**DZNep versus vehicle in SARS-CoV-infected human A549-ACE2 cells**

ACE2-expressing A549 lung cells were pretreated for 6 hours with 0.75 µM DZNep or PBS, then infected with SARS-CoV and harvested 24 hours later. DZNep blocks S-adenosylhomocysteine hydrolase and thereby inhibits cellular SAM-dependent methyltransferases. It was tested as a host-directed antiviral that prevents 2'-O-methylation of viral RNA caps.

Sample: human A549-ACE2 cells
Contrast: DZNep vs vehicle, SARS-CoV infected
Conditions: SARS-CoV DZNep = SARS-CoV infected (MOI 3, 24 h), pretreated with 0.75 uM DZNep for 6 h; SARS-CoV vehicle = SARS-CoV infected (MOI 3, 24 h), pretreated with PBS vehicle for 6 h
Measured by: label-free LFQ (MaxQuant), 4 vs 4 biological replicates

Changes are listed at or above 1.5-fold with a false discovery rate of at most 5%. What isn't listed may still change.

Of 5544 proteins tested, 47 were higher and 37 lower in “SARS-CoV DZNep” than in “SARS-CoV vehicle”.

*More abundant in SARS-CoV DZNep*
DERPC Decreased expression in renal and prostate cancer protein  6.7×, 4/4 agree
CCDC61 Centrosomal protein CCDC61  2.1×, 3/3 agree
ASMTL Probable bifunctional dTTP/UTP pyrophosphatase/methyltransferase protein  2×, 4/4 agree
RAB33B Ras-related protein Rab-33B  1.9×, 4/4 agree
RNF25 E3 ubiquitin-protein ligase RNF25  1.9×, 4/4 agree
OAS1 2'-5'-oligoadenylate synthase 1  1.8×, 4/4 agree
NOP53 Ribosome biogenesis protein NOP53  1.7×, 4/4 agree
PCDH9 Protocadherin-9  1.7×, 4/4 agree
TTL Tubulin--tyrosine ligase  1.7×, 4/4 agree
CMTR2 Cap-specific mRNA (nucleoside-2'-O-)-methyltransferase 2  1.7×, 4/4 agree
POLR2H DNA-directed RNA polymerases I, II, and III subunit RPABC3  1.7×, 4/4 agree
BET1L BET1-like protein  1.6×, 3/3 agree
ATP5ME ATP synthase F(0) complex subunit e, mitochondrial  1.6×, 4/4 agree
ABHD17B Alpha/beta hydrolase domain-containing protein 17B  1.6×, 4/4 agree
CD276 CD276 antigen  1.6×, 4/4 agree
CREG1 Protein CREG1  1.6×, 4/4 agree
TOR1B Torsin-1B  1.6×, 4/4 agree
DMD Dystrophin  1.6×, 4/4 agree
VSIR V-type immunoglobulin domain-containing suppressor of T-cell activation  1.6×, 3/3 agree
ACTR1B Beta-centractin  1.6×, 4/4 agree
HAUS3 HAUS augmin-like complex subunit 3  1.5×, 4/4 agree
PTRH1 Peptidyl-tRNA hydrolase  1.5×, 4/4 agree
TXN2 Thioredoxin, mitochondrial  1.5×, 4/4 agree
PPP1R18 Phostensin  1.5×, 4/4 agree
APOL2 Apolipoprotein L2  1.5×, 4/4 agree

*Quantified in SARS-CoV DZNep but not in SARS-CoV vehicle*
ATP5MC2/ATP5MC1/ATP5MC3 ATP synthase F(0) complex subunit C2, mitochondrial  4/4 replicates
IRAK4 Interleukin-1 receptor-associated kinase 4  4/4 replicates
TYK2 Non-receptor tyrosine-protein kinase TYK2  4/4 replicates
ATP5F1E/ATP5F1EP2 ATP synthase F(1) complex subunit epsilon, mitochondrial  4/4 replicates
TUT1 Speckle targeted PIP5K1A-regulated poly(A) polymerase  4/4 replicates
DUS1L tRNA-dihydrouridine(16/17) synthase [NAD(P)(+)]-like  4/4 replicates
CANT1 Soluble calcium-activated nucleotidase 1  4/4 replicates
AMZ2 Archaemetzincin-2  4/4 replicates
TRAPPC13 Trafficking protein particle complex subunit 13  4/4 replicates
GPX2 Glutathione peroxidase 2  4/4 replicates
NUBPL Iron-sulfur cluster transfer protein NUBPL  4/4 replicates
POLR3C DNA-directed RNA polymerase III subunit RPC3  4/4 replicates
MEAF6 Chromatin modification-related protein MEAF6  4/4 replicates
LZTR1 Leucine-zipper-like transcriptional regulator 1  4/4 replicates
RPS6KB2 Ribosomal protein S6 kinase beta-2  4/4 replicates
CDCA2 Cell division cycle-associated protein 2  4/4 replicates
STK17A Serine/threonine-protein kinase 17A  4/4 replicates
MTRF1L Peptide chain release factor 1-like, mitochondrial  4/4 replicates
MTFP1 Mitochondrial fission process protein 1  4/4 replicates
MAP3K21 Mitogen-activated protein kinase kinase kinase 21  4/4 replicates
TEPSIN AP-4 complex accessory subunit Tepsin  4/4 replicates
PCED1B PC-esterase domain-containing protein 1B  4/4 replicates

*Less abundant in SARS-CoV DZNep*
MDFIC MyoD family inhibitor domain-containing protein  3.1×, 3/3 agree
GPR108 Protein GPR108  2.1×, 3/3 agree
ARL4C ADP-ribosylation factor-like protein 4C  2×, 4/4 agree
HIF1AN Hypoxia-inducible factor 1-alpha inhibitor  2×, 4/4 agree
TYSND1 Peroxisomal leader peptide-processing protease  1.9×, 4/4 agree
SGMS2 Phosphatidylcholine:ceramide cholinephosphotransferase 2  1.8×, 4/4 agree
TMEM65 Transmembrane protein 65  1.7×, 4/4 agree
TTC3 E3 ubiquitin-protein ligase TTC3  1.6×, 4/4 agree
SIRT5 NAD-dependent protein deacylase sirtuin-5, mitochondrial  1.5×, 4/4 agree
SPNS1 Protein spinster homolog 1  1.5×, 4/4 agree
MLPH Melanophilin  1.5×, 4/4 agree

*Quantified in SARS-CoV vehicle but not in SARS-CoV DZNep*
IRAK2 Interleukin-1 receptor-associated kinase-like 2  4/4 replicates
SURF2 Surfeit locus protein 2  4/4 replicates
R3HDM1 R3H domain-containing protein 1  4/4 replicates
FAM118B Protein FAM118B  4/4 replicates
UAP1 UDP-N-acetylhexosamine pyrophosphorylase  4/4 replicates
TATDN3 Deoxyribonuclease TATDN3  4/4 replicates
CACNA2D1 Voltage-dependent calcium channel subunit alpha-2/delta-1  4/4 replicates
TMEM223 Transmembrane protein 223  4/4 replicates
FBXO17 F-box only protein 17  4/4 replicates
HFE Hereditary hemochromatosis protein  4/4 replicates
RIOK1 Serine/threonine-protein kinase RIO1  4/4 replicates
MTSS2 Protein MTSS 2  4/4 replicates
ATN1 Atrophin-1  4/4 replicates
RPAP2 Putative RNA polymerase II subunit B1 CTD phosphatase RPAP2  4/4 replicates
CEP170B Centrosomal protein of 170 kDa protein B  4/4 replicates
SLC25A32 Solute carrier family 25 member 32  4/4 replicates
STEAP2 Metalloreductase STEAP2  4/4 replicates
YAE1 Protein YAE1 homolog  4/4 replicates
UMAD1 UBAP1-MVB12-associated (UMA)-domain containing protein 1  4/4 replicates
SRGN Serglycin  4/4 replicates
ZSWIM8 Zinc finger SWIM domain-containing protein 8  4/4 replicates
INPP4A Inositol polyphosphate-4-phosphatase type I A  4/4 replicates
HID1 Protein HID1  4/4 replicates
TUT4 Terminal uridylyltransferase 4  4/4 replicates
SKA1 SKA complex subunit 1  4/4 replicates
CEACAM5 Cell adhesion molecule CEACAM5  4/4 replicates

DERPC rises 6.7-fold. The cap methyltransferase CMTR2 and the interferon-stimulated antiviral enzyme OAS1 are both elevated under the drug. The remaining shifts are mostly modest, under about two-fold.